# PDP1 pyruvate dehyrogenase phosphatase catalytic subunit 1, Equus caballus

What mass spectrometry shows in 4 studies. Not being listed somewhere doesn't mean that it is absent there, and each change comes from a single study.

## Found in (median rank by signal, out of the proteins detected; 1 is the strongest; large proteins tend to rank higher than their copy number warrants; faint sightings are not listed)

* left atrium [rank 910 of 3100 (3 studies, 830 to 1600)]
* common digital extensor tendon [rank 1200 of 3800 (1 study)]
* right atrium [rank 1200 of 3900 (2 studies, 830 to 1700)]
* left ventricle [rank 1300 of 3600 (2 studies, 870 to 1600)]
* superficial digital flexor tendon [rank 1500 of 4600 (1 study)]
* deep digital flexor tendon [rank 1500 of 3900 (1 study)]
* right ventricle [rank 1700 of 4600 (1 study)]